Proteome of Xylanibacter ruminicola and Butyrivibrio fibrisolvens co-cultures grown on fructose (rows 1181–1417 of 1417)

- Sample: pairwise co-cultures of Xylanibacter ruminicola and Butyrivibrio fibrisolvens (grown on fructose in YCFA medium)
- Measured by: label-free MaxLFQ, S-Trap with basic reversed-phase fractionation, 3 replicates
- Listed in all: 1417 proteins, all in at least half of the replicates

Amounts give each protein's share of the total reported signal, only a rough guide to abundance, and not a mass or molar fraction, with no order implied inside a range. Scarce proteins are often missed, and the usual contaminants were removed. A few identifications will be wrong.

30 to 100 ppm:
{"Gene or accession": "SHH02520.1", "Description": "ABC-2 type transport system ATP-binding protein"}
{"Gene or accession": "SHH02768.1", "Description": "small conductance mechanosensitive channel"}
{"Gene or accession": "SHH03244.1", "Description": "L-fuculose-phosphate aldolase"}
{"Gene or accession": "SHH06296.1", "Description": "O-acetyl-ADP-ribose deacetylase (regulator of RNase III), contains Macro domain"}
{"Gene or accession": "SHH09671.1", "Description": "Homeodomain-like domain-containing protein"}
{"Gene or accession": "SHH13639.1", "Description": "Glycerol-3-phosphate responsive antiterminator (mRNA-binding)"}
{"Gene or accession": "SHH40903.1", "Description": "regulatory protein"}
{"Gene or accession": "SHH41579.1", "Description": "Serine/threonine protein kinase"}
{"Gene or accession": "SHH41855.1", "Description": "magnesium transporter"}
{"Gene or accession": "SHH42572.1", "Description": "radical SAM additional 4Fe4S-binding SPASM domain-containing protein"}
{"Gene or accession": "SHH45025.1", "Description": "ADP-ribose pyrophosphatase YjhB, NUDIX family"}
{"Gene or accession": "SHH45174.1", "Description": "L-ascorbate metabolism protein UlaG, beta-lactamase superfamily"}
{"Gene or accession": "SHH45362.1", "Description": "twitching motility protein PilT"}
{"Gene or accession": "SHH45756.1", "Description": "MacB-like periplasmic core domain"}
{"Gene or accession": "SHH46321.1", "Description": "hypothetical protein SAMN02745229_00502"}
{"Gene or accession": "SHH47168.1", "Description": "hypothetical protein SAMN02745229_00521"}
{"Gene or accession": "SHH48768.1", "Description": "putative radical SAM enzyme, TIGR03279 family"}
{"Gene or accession": "SHH48978.1", "Description": "Tocopherol cyclase"}
{"Gene or accession": "SHH49009.1", "Description": "hypothetical protein SAMN02745229_00568"}
{"Gene or accession": "SHH53820.1", "Description": "peptide/nickel transport system ATP-binding protein"}
{"Gene or accession": "SHH56848.1", "Description": "protein of unknown function"}
{"Gene or accession": "SHH67197.1", "Description": "Carbohydrate binding module (family 6)"}
{"Gene or accession": "SHH67903.1", "Description": "23S rRNA (uracil1939-C5)-methyltransferase"}
{"Gene or accession": "SHH67973.1", "Description": "DNA-binding response regulator, OmpR family, contains REC and winged-helix (wHTH) domain"}
{"Gene or accession": "SHH69680.1", "Description": "hypothetical protein SAMN02745229_00849"}
{"Gene or accession": "SHH70028.1", "Description": "RNA polymerase sigma-70 factor, ECF subfamily"}
{"Gene or accession": "SHH70101.1", "Description": "ribosomal-protein-alanine N-acetyltransferase"}
{"Gene or accession": "SHH83994.1", "Description": "histidine triad (HIT) family protein"}
{"Gene or accession": "SHH85640.1", "Description": "acyl-CoA thioester hydrolase"}
{"Gene or accession": "SHH88411.1", "Description": "ABC-2 type transport system permease protein"}
{"Gene or accession": "SHH88706.1", "Description": "DNA mismatch repair protein MutL"}
{"Gene or accession": "SHH90506.1", "Description": "Glyoxylase, beta-lactamase superfamily II"}
{"Gene or accession": "SHH94512.1", "Description": "tRNA-dihydrouridine synthase"}
{"Gene or accession": "SHI03252.1", "Description": "Glycosyl transferase family 11"}
{"Gene or accession": "SHI03316.1", "Description": "Glycosyltransferase involved in cell wall bisynthesis"}
{"Gene or accession": "SHI03357.1", "Description": "L-amino acid N-acyltransferase YncA"}
{"Gene or accession": "SHI03419.1", "Description": "hypothetical protein SAMN02745229_01330"}
{"Gene or accession": "SHI03535.1", "Description": "Glycosyltransferase involved in cell wall bisynthesis"}
{"Gene or accession": "SHI04166.1", "Description": "Glycosyl transferases group 1"}
{"Gene or accession": "SHI11501.1", "Description": "Haloacid dehalogenase-like hydrolase"}
{"Gene or accession": "SHI11636.1", "Description": "Negative regulator of genetic competence, sporulation and motility"}
{"Gene or accession": "SHI11820.1", "Description": "hydrogenase nickel incorporation protein HypB"}
{"Gene or accession": "SHI13843.1", "Description": "hypothetical protein SAMN02745229_01651"}
{"Gene or accession": "SHI15118.1", "Description": "CoA-substrate-specific enzyme activase, putative"}
{"Gene or accession": "SHI15326.1", "Description": "chemotaxis protein CheD"}
{"Gene or accession": "SHI15886.1", "Description": "basic membrane protein A"}
{"Gene or accession": "SHI16819.1", "Description": "hypothetical protein SAMN02745229_01789"}
{"Gene or accession": "SHI17562.1", "Description": "ribonuclease Z"}
{"Gene or accession": "SHI18809.1", "Description": "Histidinol-phosphate/aromatic aminotransferase or cobyric acid decarboxylase"}
{"Gene or accession": "SHI20117.1", "Description": "putative hydrolase"}
{"Gene or accession": "SHI20600.1", "Description": "Predicted O-methyltransferase YrrM"}
{"Gene or accession": "SHI20653.1", "Description": "putative holliday junction resolvase"}
{"Gene or accession": "SHI20865.1", "Description": "DNA polymerase-3 subunit gamma/tau"}
{"Gene or accession": "SHI21795.1", "Description": "Isopentenyldiphosphate isomerase"}
{"Gene or accession": "SHI22409.1", "Description": "long-chain acyl-CoA synthetase"}
{"Gene or accession": "SHI22488.1", "Description": "hypothetical protein SAMN02745229_02192"}
{"Gene or accession": "SHI22963.1", "Description": "Holliday junction DNA helicase subunit RuvA"}
{"Gene or accession": "SHI23166.1", "Description": "N-acetylmuramoyl-L-alanine amidase"}
{"Gene or accession": "SHI23355.1", "Description": "putative HD superfamily hydrolase of NAD metabolism"}
{"Gene or accession": "SHI24375.1", "Description": "Isopropylmalate/homocitrate/citramalate synthases"}
{"Gene or accession": "SHI24404.1", "Description": "prephenate dehydrogenase"}
{"Gene or accession": "SHI25301.1", "Description": "ABC-type multidrug transport system, ATPase component"}
{"Gene or accession": "SHI25315.1", "Description": "alanyl-tRNA synthetase"}
{"Gene or accession": "SHI25403.1", "Description": "hypothetical protein SAMN02745229_02442"}
{"Gene or accession": "SHI25570.1", "Description": "solute:Na+ symporter, SSS family"}
{"Gene or accession": "SHI25601.1", "Description": "transcriptional regulator, IclR family"}
{"Gene or accession": "SHI27334.1", "Description": "uncharacterized protein SAMN02745229_02637"}
{"Gene or accession": "SHI27727.1", "Description": "diguanylate cyclase (GGDEF) domain-containing protein"}
{"Gene or accession": "SHI27761.1", "Description": "TolA-binding protein"}
{"Gene or accession": "SHI27933.1", "Description": "Ribosomal protein S18 acetylase RimI"}
{"Gene or accession": "SHI28332.1", "Description": "dTDP-4-dehydrorhamnose 3,5-epimerase"}
{"Gene or accession": "SHI29299.1", "Description": "tRNA nucleotidyltransferase (CCA-adding enzyme)"}
{"Gene or accession": "SHI32317.1", "Description": "Glycosyltransferase involved in cell wall bisynthesis"}
{"Gene or accession": "SHI42343.1", "Description": "oligopeptide transport system ATP-binding protein"}
{"Gene or accession": "SHI47562.1", "Description": "Cd2+/Zn2+-exporting ATPase"}
{"Gene or accession": "SHI49824.1", "Description": "exonuclease SbcC"}
{"Gene or accession": "SHI50058.1", "Description": "DNA polymerase III, epsilon subunit"}
{"Gene or accession": "SHI51848.1", "Description": "beta-mannosidase"}
{"Gene or accession": "SHI52092.1", "Description": "UPF0042 nucleotide-binding protein"}
{"Gene or accession": "SHI52132.1", "Description": "hypothetical protein SAMN02745229_03215"}
{"Gene or accession": "SHI56726.1", "Description": "Protein of unknown function"}
{"Gene or accession": "SHI59941.1", "Description": "DNA repair protein RecN (Recombination protein N)"}
{"Gene or accession": "SHI66682.1", "Description": "ADP-ribose pyrophosphatase"}
{"Gene or accession": "SHI66880.1", "Description": "Methyltransferase domain-containing protein"}
{"Gene or accession": "SHI70073.1", "Description": "iron(III) transport system permease protein"}
{"Gene or accession": "SHI73007.1", "Description": "Nucleoside-diphosphate-sugar epimerase"}
{"Gene or accession": "SHI80460.1", "Description": "putative ABC transport system ATP-binding protein"}
{"Gene or accession": "SHI85242.1", "Description": "citrate synthase"}
{"Gene or accession": "SHI89940.1", "Description": "hypothetical protein SAMN02745229_03802"}
{"Gene or accession": "SHI92086.1", "Description": "Methyltransferase domain-containing protein"}
{"Gene or accession": "SHI94671.1", "Description": "Glycosyltransferase involved in cell wall bisynthesis"}
{"Gene or accession": "SHI94845.1", "Description": "hypothetical protein SAMN02745229_03879"}
{"Gene or accession": "SHI94927.1", "Description": "uncharacterized protein SAMN02745229_03881"}
{"Gene or accession": "SHI97132.1", "Description": "hypothetical protein SAMN02745229_03915"}
{"Gene or accession": "SHI99169.1", "Description": "Acetyltransferase (isoleucine patch superfamily)"}
{"Gene or accession": "SHJ03046.1", "Description": "tagaturonate reductase"}
{"Gene or accession": "SHJ05460.1", "Description": "ABC-type multidrug transport system, ATPase and permease component"}
{"Gene or accession": "SHJ06220.1", "Description": "Murein DD-endopeptidase MepM and murein hydrolase activator NlpD, contain LysM domain"}
{"Gene or accession": "SHJ13168.1", "Description": "Transposase DDE domain-containing protein"}

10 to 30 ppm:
{"Gene or accession": "SHH02165.1", "Description": "DNA topoisomerase-3"}
{"Gene or accession": "SHH02321.1", "Description": "hypothetical protein SAMN02745229_00020"}
{"Gene or accession": "SHH02667.1", "Description": "Leucine rich repeat-containing protein"}
{"Gene or accession": "SHH06440.1", "Description": "GH3 auxin-responsive promoter"}
{"Gene or accession": "SHH07160.1", "Description": "Glycosyl hydrolase family 115"}
{"Gene or accession": "SHH13036.1", "Description": "hypothetical protein SAMN02745229_00309"}
{"Gene or accession": "SHH41108.1", "Description": "NOL1/NOP2/sun family putative RNA methylase"}
{"Gene or accession": "SHH41222.1", "Description": "type VII secretion protein EssC, C-terminal domain-containing protein"}
{"Gene or accession": "SHH41953.1", "Description": "beta-galactosidase"}
{"Gene or accession": "SHH41988.1", "Description": "hypothetical protein SAMN02745229_00399"}
{"Gene or accession": "SHH42362.1", "Description": "NADPH-dependent glutamate synthase beta chain"}
{"Gene or accession": "SHH42471.1", "Description": "pseudouridine kinase"}
{"Gene or accession": "SHH46020.1", "Description": "homocysteine S-methyltransferase"}
{"Gene or accession": "SHH46050.1", "Description": "AraC-type DNA-binding protein"}
{"Gene or accession": "SHH46465.1", "Description": "L-rhamnose isomerase"}
{"Gene or accession": "SHH47385.1", "Description": "spermidine/putrescine transport system permease protein"}
{"Gene or accession": "SHH47967.1", "Description": "hypothetical protein SAMN02745229_00540"}
{"Gene or accession": "SHH53531.1", "Description": "Uncharacterized conserved protein YgiM, contains N-terminal SH3 domain, DUF1202 family"}
{"Gene or accession": "SHH53735.1", "Description": "hypothetical protein SAMN02745229_00613"}
{"Gene or accession": "SHH58632.1", "Description": "hypothetical protein SAMN02745229_00736"}
{"Gene or accession": "SHH67478.1", "Description": "NAD+ synthase (glutamine-hydrolysing)"}
{"Gene or accession": "SHH68451.1", "Description": "UDPglucose--hexose-1-phosphate uridylyltransferase"}
{"Gene or accession": "SHH69892.1", "Description": "N-carbamoylputrescine amidase"}
{"Gene or accession": "SHH70364.1", "Description": "hypothetical protein SAMN02745229_00875"}
{"Gene or accession": "SHH82309.1", "Description": "hypothetical protein SAMN02745229_00898"}
{"Gene or accession": "SHH82974.1", "Description": "sortase B"}
{"Gene or accession": "SHH83031.1", "Description": "aspartate carbamoyltransferase regulatory subunit"}
{"Gene or accession": "SHH84120.1", "Description": "Protein of unknown function"}
{"Gene or accession": "SHH84430.1", "Description": "Membrane protease YdiL, CAAX protease family"}
{"Gene or accession": "SHH85492.1", "Description": "L-ascorbate metabolism protein UlaG, beta-lactamase superfamily"}
{"Gene or accession": "SHH88305.1", "Description": "methyl-accepting chemotaxis protein"}
{"Gene or accession": "SHH88557.1", "Description": "Protein of unknown function"}
{"Gene or accession": "SHH90082.1", "Description": "alpha-L-rhamnosidase"}
{"Gene or accession": "SHH90152.1", "Description": "AraC-type DNA-binding protein"}
{"Gene or accession": "SHH90350.1", "Description": "hypothetical protein SAMN02745229_01142"}
{"Gene or accession": "SHH90440.1", "Description": "DNA-binding response regulator, OmpR family, contains REC and winged-helix (wHTH) domain"}
{"Gene or accession": "SHH90461.1", "Description": "Signal transduction histidine kinase"}
{"Gene or accession": "SHH90601.1", "Description": "Uncharacterized conserved protein YbbK, DUF523 family"}
{"Gene or accession": "SHH93005.1", "Description": "ATP-dependent Lon protease"}
{"Gene or accession": "SHH93470.1", "Description": "hypothetical protein SAMN02745229_01222"}
{"Gene or accession": "SHH93959.1", "Description": "Short-chain dehydrogenase"}
{"Gene or accession": "SHH94460.1", "Description": "pyridoxine kinase"}
{"Gene or accession": "SHI03380.1", "Description": "asparagine synthase (glutamine-hydrolysing)"}
{"Gene or accession": "SHI04813.1", "Description": "hypothetical protein SAMN02745229_01405"}
{"Gene or accession": "SHI10762.1", "Description": "Superfamily II DNA or RNA helicase, SNF2 family"}
{"Gene or accession": "SHI10954.1", "Description": "putative RNA 2'-phosphotransferase"}
{"Gene or accession": "SHI11623.1", "Description": "small GTP-binding protein domain-containing protein"}
{"Gene or accession": "SHI11674.1", "Description": "hypothetical protein SAMN02745229_01513"}
{"Gene or accession": "SHI11878.1", "Description": "tRNA (adenine22-N1)-methyltransferase"}
{"Gene or accession": "SHI11888.1", "Description": "dinuclear metal center protein, YbgI/SA1388 family"}
{"Gene or accession": "SHI12623.1", "Description": "AAA domain (dynein-related subfamily)"}
{"Gene or accession": "SHI13186.1", "Description": "Glycosyltransferase involved in cell wall bisynthesis"}
{"Gene or accession": "SHI13926.1", "Description": "DNA phosphorothioation-dependent restriction protein DptG"}
{"Gene or accession": "SHI15105.1", "Description": "hypothetical protein SAMN02745229_01674"}
{"Gene or accession": "SHI15264.1", "Description": "hypothetical protein SAMN02745229_01688"}
{"Gene or accession": "SHI15386.1", "Description": "flagellar biosynthesis protein FlhG"}
{"Gene or accession": "SHI15612.1", "Description": "flagellum-specific ATP synthase"}
{"Gene or accession": "SHI17127.1", "Description": "hypothetical protein SAMN02745229_01818"}
{"Gene or accession": "SHI17249.1", "Description": "L-fucose isomerase"}
{"Gene or accession": "SHI17832.1", "Description": "UDP-N-acetylglucosamine 1-carboxyvinyltransferase"}
{"Gene or accession": "SHI18649.1", "Description": "hypothetical protein SAMN02745229_01955"}
{"Gene or accession": "SHI18686.1", "Description": "alpha-galactosidase"}
{"Gene or accession": "SHI18829.1", "Description": "adenosylcobinamide kinase /adenosylcobinamide-phosphate guanylyltransferase"}
{"Gene or accession": "SHI20741.1", "Description": "hypothetical protein SAMN02745229_02085"}
{"Gene or accession": "SHI20821.1", "Description": "hypothetical protein SAMN02745229_02093"}
{"Gene or accession": "SHI21811.1", "Description": "tRNA-Thr(GGU) m(6)t(6)A37 methyltransferase TsaA"}
{"Gene or accession": "SHI22053.1", "Description": "hypothetical protein SAMN02745229_02138"}
{"Gene or accession": "SHI23017.1", "Description": "Collagenase-like protease, PrtC family"}
{"Gene or accession": "SHI23069.1", "Description": "hypothetical protein SAMN02745229_02236"}
{"Gene or accession": "SHI23238.1", "Description": "HTH-type transcriptional regulator, transcriptional repressor of NAD biosynthesis genes"}
{"Gene or accession": "SHI24033.1", "Description": "oxaloacetate decarboxylase, beta subunit"}
{"Gene or accession": "SHI24240.1", "Description": "ATP-binding cassette, subfamily F, member 3"}
{"Gene or accession": "SHI25183.1", "Description": "hypothetical protein SAMN02745229_02410"}
{"Gene or accession": "SHI25373.1", "Description": "Uncharacterized conserved protein YqhQ"}
{"Gene or accession": "SHI25546.1", "Description": "beta-N-acetylhexosaminidase"}
{"Gene or accession": "SHI26288.1", "Description": "hypothetical protein SAMN02745229_02551"}
{"Gene or accession": "SHI27188.1", "Description": "tRNA pseudouridine38-40 synthase"}
{"Gene or accession": "SHI27311.1", "Description": "AraC family transcriptional regulator"}
{"Gene or accession": "SHI27417.1", "Description": "AAA ATPase domain-containing protein"}
{"Gene or accession": "SHI28308.1", "Description": "Glycosyltransferase, GT2 family"}
{"Gene or accession": "SHI28380.1", "Description": "hypothetical protein SAMN02745229_02751"}
{"Gene or accession": "SHI28908.1", "Description": "hypothetical protein SAMN02745229_02806"}
{"Gene or accession": "SHI28999.1", "Description": "cation diffusion facilitator family transporter"}
{"Gene or accession": "SHI29067.1", "Description": "Lysophospholipase, alpha-beta hydrolase superfamily"}
{"Gene or accession": "SHI29656.1", "Description": "transcription elongation factor GreA"}
{"Gene or accession": "SHI31579.1", "Description": "CDP-6-deoxy-D-xylo-4-hexulose-3-dehydrase"}
{"Gene or accession": "SHI32741.1", "Description": "Glycosyltransferase involved in cell wall bisynthesis"}
{"Gene or accession": "SHI34687.1", "Description": "DNA polymerase-3 subunit delta'"}
{"Gene or accession": "SHI36247.1", "Description": "DNA polymerase-3 subunit alpha"}
{"Gene or accession": "SHI38040.1", "Description": "hypothetical protein SAMN02745229_02987"}
{"Gene or accession": "SHI38707.1", "Description": "maltose alpha-D-glucosyltransferase/ alpha-amylase"}
{"Gene or accession": "SHI40578.1", "Description": "Polysaccharide pyruvyl transferase family protein WcaK"}
{"Gene or accession": "SHI46821.1", "Description": "DNA repair protein RadA/Sms"}
{"Gene or accession": "SHI49544.1", "Description": "acetyl-CoA carboxylase carboxyl transferase subunit beta"}
{"Gene or accession": "SHI56103.1", "Description": "DNA replication and repair protein RecF"}
{"Gene or accession": "SHI56252.1", "Description": "chromosomal replication initiator protein"}
{"Gene or accession": "SHI56600.1", "Description": "16S rRNA (guanine527-N7)-methyltransferase"}
{"Gene or accession": "SHI62196.1", "Description": "Cu2+-exporting ATPase"}
{"Gene or accession": "SHI62743.1", "Description": "hypothetical protein SAMN02745229_03373"}
{"Gene or accession": "SHI66732.1", "Description": "hypothetical protein SAMN02745229_03433"}
{"Gene or accession": "SHI66830.1", "Description": "FMN-dependent NADH-azoreductase"}
{"Gene or accession": "SHI68172.1", "Description": "D-aminopeptidase"}
{"Gene or accession": "SHI69680.1", "Description": "LacI family transcriptional regulator, purine nucleotide synthesis repressor"}
{"Gene or accession": "SHI70165.1", "Description": "iron(III) transport system substrate-binding protein"}
{"Gene or accession": "SHI70214.1", "Description": "two-component system, sensor histidine kinase YesM"}
{"Gene or accession": "SHI72926.1", "Description": "hypothetical protein SAMN02745229_03534"}
{"Gene or accession": "SHI73406.1", "Description": "hypothetical protein SAMN02745229_03546"}
{"Gene or accession": "SHI76280.1", "Description": "beta-glucosidase"}
{"Gene or accession": "SHI80385.1", "Description": "hypothetical protein SAMN02745229_03658"}
{"Gene or accession": "SHI84219.1", "Description": "hypothetical protein SAMN02745229_03716"}
{"Gene or accession": "SHI84278.1", "Description": "shikimate kinase"}
{"Gene or accession": "SHI84659.1", "Description": "hypothetical protein SAMN02745229_03724"}
{"Gene or accession": "SHI85472.1", "Description": "hypothetical protein SAMN02745229_03740"}
{"Gene or accession": "SHI88149.1", "Description": "Glycosyltransferase involved in cell wall bisynthesis"}
{"Gene or accession": "SHI88527.1", "Description": "hypothetical protein SAMN02745229_03782"}
{"Gene or accession": "SHI88571.1", "Description": "Glycosyltransferase involved in cell wall bisynthesis"}
{"Gene or accession": "SHI90093.1", "Description": "replication restart DNA helicase PriA"}
{"Gene or accession": "SHI95571.1", "Description": "hypothetical protein SAMN02745229_03891"}
{"Gene or accession": "SHI96615.1", "Description": "N-6 DNA Methylase"}
{"Gene or accession": "SHI97392.1", "Description": "hypothetical protein SAMN02745229_03921, partial"}
{"Gene or accession": "SHI99071.1", "Description": "Glycosyltransferase involved in cell wall bisynthesis"}
{"Gene or accession": "SHI99122.1", "Description": "Polysaccharide pyruvyl transferase"}
{"Gene or accession": "SHJ01198.1", "Description": "DNA-binding transcriptional regulator, LysR family"}
{"Gene or accession": "SHJ03085.1", "Description": "altronate hydrolase"}
{"Gene or accession": "SHJ05423.1", "Description": "ATP-binding cassette, subfamily B"}
{"Gene or accession": "SHJ05889.1", "Description": "Glycosyl transferase family 2"}
{"Gene or accession": "SHJ07558.1", "Description": "putative two-component system response regulator"}
{"Gene or accession": "SHJ10293.1", "Description": "ATP-binding cassette, subfamily B"}
{"Gene or accession": "SHJ10879.1", "Description": "aldehyde dehydrogenase (NAD+)"}
{"Gene or accession": "SHJ11556.1", "Description": "HTH-type transcriptional regulator / antitoxin HigA"}

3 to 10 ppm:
{"Id": "SHH14696.1", "Description": "DNA-binding transcriptional regulator, MarR family"}
{"Id": "SHH58718.1", "Description": "Muramoyltetrapeptide carboxypeptidase LdcA (peptidoglycan recycling)"}
{"Id": "SHH68600.1", "Description": "CubicO group peptidase, beta-lactamase class C family"}
{"Id": "SHI18231.1", "Description": "molecular chaperone HscC"}
{"Id": "SHI27720.1", "Description": "amidophosphoribosyltransferase"}
{"Id": "SHI28444.1", "Description": "Tetratricopeptide repeat-containing protein"}
{"Id": "SHI93735.1", "Description": "ABC-type sugar transport system, permease component"}
{"Id": "SHJ04616.1", "Description": "hypothetical protein SAMN02745229_04022"}